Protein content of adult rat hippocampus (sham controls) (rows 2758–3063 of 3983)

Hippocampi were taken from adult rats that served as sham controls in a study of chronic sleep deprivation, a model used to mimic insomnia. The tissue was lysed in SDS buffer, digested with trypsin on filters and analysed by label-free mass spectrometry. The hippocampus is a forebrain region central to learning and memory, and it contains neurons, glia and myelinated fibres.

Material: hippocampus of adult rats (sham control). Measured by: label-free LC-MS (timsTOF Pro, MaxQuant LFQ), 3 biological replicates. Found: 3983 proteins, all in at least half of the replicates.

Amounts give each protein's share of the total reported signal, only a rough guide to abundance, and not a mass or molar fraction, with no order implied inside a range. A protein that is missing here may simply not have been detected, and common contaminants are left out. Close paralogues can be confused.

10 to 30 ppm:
gene_name	protein_name
A0A1L1WKE8	Calcium modulating ligand
Aagab	Alpha- and gamma-adaptin binding protein
Aarsd1	Alanyl-tRNA editing protein Aarsd1
Abcd3	ATP binding cassette subfamily D member 3
Acads	Short-chain specific acyl-CoA dehydrogenase, mitochondrial
Acp1	Low molecular weight phosphotyrosine protein phosphatase
Actbl2	Actin, beta-like 2
Adam10	ADAM metallopeptidase domain 10
Afm	Afamin, isoform CRA_a
Agfg2	ArfGAP with FG repeats 2
Aimp2	Aminoacyl tRNA synthase complex-interacting multifunctional protein 2
Aip1	AIP1, isoform CRA_a
Ambp	Alpha 1 microglobulin/bikunin, isoform CRA_c
Apba2	Amyloid beta precursor protein binding family A member 2
Arhgap12	Rho GTPase activating protein 12
Arhgap26	Rho GTPase activating protein 26
Arhgap5	LRRGT00098
Armc8_predicted	Armadillo repeat-containing protein 8
Armcx3	Armadillo repeat containing, X-linked 3
Arpp21	cAMP regulated phosphoprotein 21
Atg2b	Autophagy related 2B
Bcam	Basal cell adhesion molecule (Lutheran blood group)
Bcr_predicted	Breakpoint cluster region (Predicted)
Birc6	Baculoviral IAP repeat-containing 6
Bsdc1	BSD domain containing 1
Bzw1	Basic leucine zipper and W2 domains 1, isoform CRA_b
C2cd5	C2 calcium-dependent domain containing 5
Camk2n1	Calcium/calmodulin-dependent protein kinase II inhibitor 1
Castor2	Cytosolic arginine sensor for mTORC1 subunit 2
Cbx5	Chromobox 5
Ccdc47	PAT complex subunit CCDC47
Ccdc58_predicted	Protein MIX23
Ccdc88a	Coiled coil domain containing 88A
Cdkl5	Cyclin-dependent kinase-like 5
Celf1	CUGBP, Elav-like family member 1
Celf4	CUGBP, Elav-like family member 4
Ces1c	Carboxylic ester hydrolase
Cfap418	Cilia- and flagella-associated protein 418
Chm	Rab proteins geranylgeranyltransferase component A
Chmp5	Chromatin modifying protein 5
Chmp7_predicted	CHMP family, member 7 (Predicted), isoform CRA_a
Cit	Citron Rho-interacting kinase
Clmn	Calmin
Cluh	Clustered mitochondria protein homolog
Clybl	Citramalyl-CoA lyase
Coa6	Cytochrome c oxidase assembly factor 6 homolog
Cpsf6	Cleavage and polyadenylation specificity factor subunit 6
Cpt1c	Palmitoyl thioesterase CPT1C
Crbn	Protein cereblon
Csad	Cysteine-sulfinate decarboxylase
Csnk1e	Casein kinase 1, epsilon, isoform CRA_a
Csnk1g3	Casein kinase 1, gamma 3
Dcps	m7GpppX diphosphatase
Dek	DEK oncogene (DNA binding), isoform CRA_c
Dennd10	DENN domain containing 10
Dgkq	Diacylglycerol kinase theta
Dguok_predicted	Deoxyguanosine kinase (Predicted), isoform CRA_b
Dnajc7	Dnajc7 protein
Efl1	Elongation factor like GTPase 1
Eif3k	Eukaryotic translation initiation factor 3 subunit K
Eif5b	Eukaryotic translation initiation factor 5B
Elavl4	ELAV-like protein
Eml4	EMAP like 4
Ephb2	receptor protein-tyrosine kinase
Evi5l	Ecotropic viral integration site 5-like
Faf1	Fas associated factor 1
Fam241b-ps1	DUF4605 domain-containing protein
Fam81a	Protein FAM81A
Fbxo7	F-box protein 7
Fibp	FGF1 intracellular binding protein
Fkbp1b	Peptidyl-prolyl cis-trans isomerase FKBP1B
Fn1	Fibronectin
Fxn	Frataxin, mitochondrial
Gabrb2	Gamma-aminobutyric acid type A receptor subunit beta 2
Gcn1	GCN1 activator of EIF2AK4
Gmppa	GDP-mannose pyrophosphorylase A
Gmpr2	GMP reductase
Gpsm1	G-protein signalling modulator 1 (AGS3-like, C. elegans), isoform CRA_d
Gys1	Glycogen [starch] synthase
Hnrpul1_predicted	Heterogeneous nuclear ribonucleoprotein U-like 1 (Predicted)
Ighg	Ighg protein
Inpp5j	Phosphatidylinositol 4,5-bisphosphate 5-phosphatase A
Itgb1	Integrin beta
Itgb8	Integrin beta
Itm2b	Integral membrane protein 2B
Katnal1	Katanin p60 ATPase-containing subunit A-like 1
Kcna4	Potassium voltage-gated channel subfamily A member 4
Kcnq2	Potassium voltage-gated channel subfamily Q member 2
Kng2	Kininogen 2
Kpna1	Importin subunit alpha
Lamtor1	Ragulator complex protein LAMTOR1
Larp1	La ribonucleoprotein 1, translational regulator
Lman1	Lectin, mannose-binding, 1, isoform CRA_a
LOC362012	Similar to family with sequence similarity 40, member A
LOC499671	LysM and putative peptidoglycan-binding domain-containing protein 1
Lsm3	U6 snRNA-associated Sm-like protein LSm3
Luc7l2	LUC7-like 2 pre-mRNA splicing factor
Lysmd2_predicted	LysM, putative peptidoglycan-binding, domain containing 2 (Predicted), isoform CRA_b
Lyz2	Lysozyme 2
Map3k7_predicted	Mitogen-activated protein kinase kinase kinase 7
Memo1	Protein MEMO1
MGC94542	BRISC and BRCA1-A complex member 1
Micu1	Calcium uptake protein 1, mitochondrial
Mlip	Muscular LMNA-interacting protein
Mrps22	Mitochondrial ribosomal protein S22
Mrtfb	Myocardin related transcription factor B
Mtap	RCG53488
Mtmr9	Myotubularin related protein 9
Mtres1	Mitochondrial transcription rescue factor 1
Myl3	Myosin, light polypeptide 3
Nap1l5	Nucleosome assembly protein 1-like 5
Ndel1	NudE neurodevelopment protein 1-like 1
Neo1	Neogenin
nod3l	NOD3-like protein
Nol5a	Nol5a protein
Nrbp1	Nuclear receptor binding protein 1
Nrbp2	Nuclear receptor binding protein 2
Nrp1	Neuropilin
Nt5c3a	5-nucleotidase
Numa1	Nuclear mitotic apparatus protein 1, isoform CRA_a
Oplah	5-oxoprolinase (ATP-hydrolysing)
Osbp2	Oxysterol-binding protein
Oscp1	Organic solute carrier protein 1
Osgep	N(6)-L-threonylcarbamoyladenine synthase
Pacs2	Phosphofurin acidic cluster sorting protein 2
Pacsin3	Protein kinase C and casein kinase substrate in neurons 3
Palmd	Palmdelphin
Pcdhga1	Protocadherin gamma a1
Pdk1	Protein-serine/threonine kinase
Pdp1	[Pyruvate dehydrogenase [acetyl-transferring]]-phosphatase 1, mitochondrial
Pecr	Peroxisomal trans-2-enoyl-CoA reductase, isoform CRA_b
Pgm2	phosphoglucomutase (alpha-D-glucose-1,6-bisphosphate-dependent)
Pgs1	CDP-diacylglycerol--glycerol-3-phosphate 3-phosphatidyltransferase
Pi4k2a	Phosphatidylinositol 4-kinase type 2
Pmm1	Phosphomannomutase
Pnma8b	PNMA family member 8B
Pnpt1	polyribonucleotide nucleotidyltransferase
Poldip2	DNA polymerase delta interacting protein 2
Ppm1g	Protein phosphatase 1G (Formerly 2C), magnesium-dependent, gamma isoform, isoform CRA_a
Ppp1r12b	Protein phosphatase 1 regulatory subunit
Pptc7	Protein phosphatase
Prkcd	Protein kinase C delta type
Prkra	Protein activator of interferon induced protein kinase EIF2AK2
Prkwnk1	non-specific serine/threonine protein kinase
Prpsap1	Phosphoribosyl pyrophosphate synthetase-associated protein 1
Prrc2c	Proline-rich coiled-coil 2C
Pten	Phosphatidylinositol 3,4,5-trisphosphate 3-phosphatase and dual-specificity protein phosphatase PTEN
Ptpn9	Protein tyrosine phosphatase, non-receptor type 9
Pvalb	Parvalbumin
Q8R4A2	Caveolin 1
Rab12	RAB12, member RAS oncogene family
Rab4a	Ras-related protein Rab-4A
Rab9b	RAB9B, member RAS oncogene family
Rabgap1l	RAB GTPase activating protein 1-like
Rabggtb	Rab geranylgeranyltransferase subunit beta
Rac3	Rac family small GTPase 3
Rae1	RAE1 RNA export 1 homolog (S. pombe), isoform CRA_a
Raly	RCG37353, isoform CRA_b
Rap2ip	Rap2ip protein
Rasal2	RAS protein activator like 2
Rbp1	Retinol-binding protein 1
Rcc1	Regulator of chromosome condensation 1
Rcc2	Regulator of chromosome condensation 2
rCG_21703	RCG21703, isoform CRA_a
rCG_24640	RCG24640, isoform CRA_a
rCG_26362	RCG26362, isoform CRA_a
rCG_29981	RCG29981, isoform CRA_a
rCG_30851	Protein RER1
rCG_37658	G protein-activated inward rectifier potassium channel 1
rCG_37816	WD repeat and FYVE domain-containing protein 3
rCG_38363	RCG38363, isoform CRA_b
rCG_44261	RCG44261, isoform CRA_b
rCG_44984	60S ribosomal protein L36
rCG_46036	RCG46036, isoform CRA_b
rCG_47968	RCG47968, isoform CRA_c
rCG_48672	Sm protein F
rCG_49810	RCG49810, isoform CRA_b
rCG_51654	RCG51654, isoform CRA_a
rCG_53561	RCG53561, isoform CRA_a
rCG_54891	Coronin
rCG_56248	N-acetyl-D-glucosamine kinase
rCG_56755	RCG56755, isoform CRA_b
rCG_61831	Small ribosomal subunit protein uS14
Renbp	N-acylglucosamine 2-epimerase
Reps1	RALBP1 associated Eps domain containing 1
Rexo2	REX2, RNA exonuclease 2 homolog (S. cerevisiae), isoform CRA_b
RGD1305045_predicted	ER membrane protein complex subunit 7
RGD1309307_predicted	Similar to HCDI protein (Predicted), isoform CRA_c
RGD1311456_predicted	Ubiquitin carboxyl-terminal hydrolase
RGD1311457_predicted	Similar to RIKEN cDNA 2310003F16 (Predicted)
RGD1311899	Protein CUSTOS
RGD1560220_predicted	Similar to homolog of yeast TIM14 isoform c (Predicted), isoform CRA_b
RGD1560552_predicted	Similar to MJ0495-like protein SelB (Predicted), isoform CRA_a
RGD1561333	Large ribosomal subunit protein uL2
RGD1565985_predicted	Similar to mKIAA0227 protein (Predicted), isoform CRA_b
RGD708545	NADH dehydrogenase [ubiquinone] 1 alpha subcomplex assembly factor 3
Rgs10	Regulator of G-protein signaling 10
Rgs6	Regulator of G-protein signaling 6
Rmdn1	Regulator of microtubule dynamics 1
Sbds	Ribosome maturation protein SBDS
Scarb2	Scavenger receptor class B, member 2, isoform CRA_b
Scn3b	Sodium channel subunit beta-3
Scrg1	Scrapie responsive gene 1
Sdsl	Serine dehydratase-like
Sec24b	SEC24 homolog B, COPII coat complex component
Selenom	Selenoprotein M
Serinc1	Serine incorporator 1, isoform CRA_c
Sestd1	SEC14 and spectrin domain containing 1
Setd3	Actin-histidine N-methyltransferase
Skic3	Tetratricopeptide repeat domain 37
Skiv2l	Superkiller viralicidic activity 2-like, isoform CRA_c
Slc12a9	Solute carrier family 12 (Potassium/chloride transporters), member 9, isoform CRA_a
Slc25a10	Solute carrier family 25 member 10
Slc30a9	Proton-coupled zinc antiporter SLC30A9, mitochondrial
Slc9a1	Sodium/hydrogen exchanger 1
Smarcd3	SWI/SNF related, matrix associated, actin dependent regulator of chromatin, subfamily d, member 3
Snapap	SNARE-associated protein Snapin
Sorcs2_predicted	Sortilin-related VPS10 domain containing receptor 2 (Predicted)
Sorl1	Sortilin-related receptor
Spata2L	Spermatogenesis associated 2-like
Spcs2	Signal peptidase complex subunit 2
Srp68	Signal recognition particle subunit SRP68
Srrt	Arsenite-resistance protein 2
Srsf10	FUS interacting protein (Serine-arginine rich) 1
Ssbp1	Single-stranded DNA-binding protein, mitochondrial
Stambp	Stam binding protein, isoform CRA_b
Stard10	START domain containing 10, isoform CRA_d
Stk32c_predicted	Serine/threonine kinase 32C (Predicted)
Stmn3	Stathmin
Stt3a	dolichyl-diphosphooligosaccharide--protein glycotransferase
Stxbp3	Syntaxin binding protein 3
Syap1	Synapse associated protein 1
Taok2	TAO kinase 2
Tdrkh	Tudor and KH domain containing
Timm29	Histone-arginine methyltransferase CARM1
Tmed9	Transmembrane emp24 protein transport domain containing 9, isoform CRA_b
Tmx2	Thioredoxin-related transmembrane protein 2
Tp53i11	Tumor protein p53-inducible protein 11
Tpd52l1	TPD52 like 1
Trappc1	Trafficking protein particle complex subunit 1
Trim46	Tripartite motif-containing 46
Trnt1	tRNA nucleotidyl transferase 1
Tsc22d3	TSC22 domain family, member 3
Ttyh3	Protein tweety homolog
Tub	Tubby-like protein
Tubg1	Tubulin gamma-1 chain
Txndc5	protein disulfide-isomerase
Ube2z	Ubiquitin-conjugating enzyme E2 Z
Ube4a	Ubiquitin conjugation factor E4
Ubr1	E3 ubiquitin-protein ligase
Ubxn6	UBX domain protein 6
Uchl5	Ubiquitin carboxyl-terminal hydrolase
Umps	Uridine 5-monophosphate synthase
Usp10	Ubiquitin carboxyl-terminal hydrolase 10
Usp12	ubiquitinyl hydrolase 1
Usp18	ubiquitinyl hydrolase 1
Vac14	Protein VAC14 homolog
Vps13a	Vacuolar protein sorting 13 homolog A
Vps24	Vacuolar protein sorting 24 (Yeast), isoform CRA_b
Wdr26	WD repeat domain 26
Zfp207	RCG33491, isoform CRA_b

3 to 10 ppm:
gene	protein_name
Aamp	Aamp protein
Agpat1	1-acyl-sn-glycerol-3-phosphate acyltransferase
Ap3m1	AP-3 complex subunit mu-1
Ap3s2	Adaptor related protein complex 3 subunit sigma 2
Arhgef12	Rho guanine nucleotide exchange factor 12
Arih1	RBR-type E3 ubiquitin transferase
Car4	Carbonic anhydrase
Ccdc25	Coiled-coil domain-containing protein 25
Clns1a	Methylosome subunit pICln
Coq3	Coq3 protein
Cpne3	Copine 3
Cul4b	Cullin 4B
Dcxr	Dicarbonyl L-xylulose reductase, isoform CRA_b
Drg1	Developmentally regulated GTP binding protein 1
Gca	Grancalcin
Golga2	Golgin A2
Hexa	Beta-hexosaminidase
Ipo4	Importin 4
Kifbp	KIF-binding protein
Luc7l	LUC7-like (S. cerevisiae), isoform CRA_a
Maged1	Melanoma antigen, family D, 1, isoform CRA_a
Mcam	Melanoma cell adhesion molecule, isoform CRA_b
Mien1	Migration and invasion enhancer 1
Nrip3_predicted	Nuclear receptor interacting protein 3 (Predicted), isoform CRA_a
Nup62	Nuclear pore glycoprotein p62
Pcyt1a	choline-phosphate cytidylyltransferase
Pmpcb	Peptidase, mitochondrial processing subunit beta
Psme3	Proteasome activator subunit 3
Q7TNX8	LRP16-like protein
Ranbp9	RAN binding protein 9
rCG_20581	RCG20581, isoform CRA_b
rCG_55799	RCG55799, isoform CRA_b
RGD1305050_predicted	Similar to RIKEN cDNA 1500016L11 (Predicted), isoform CRA_c
RGD1563384_predicted	Similar to NOGO-interacting mitochondrial protein (Predicted)
Rnf126	RING-type E3 ubiquitin transferase
Rtca	RNA 3-terminal-phosphate cyclase (ATP)
Sec61b	Protein transport protein Sec61 subunit beta
Slc39a10	Solute carrier family 39 member 10
Ssr4	Translocon-associated protein subunit delta
Svop	Synaptic vesicle 2-related protein
Taf15	TATA-box binding protein associated factor 15
Tenm4	Teneurin transmembrane protein 4
Thumpd1	THUMP domain containing 1
Tmem263	RGD1563325 protein
Txndc12	Thioredoxin domain-containing protein 12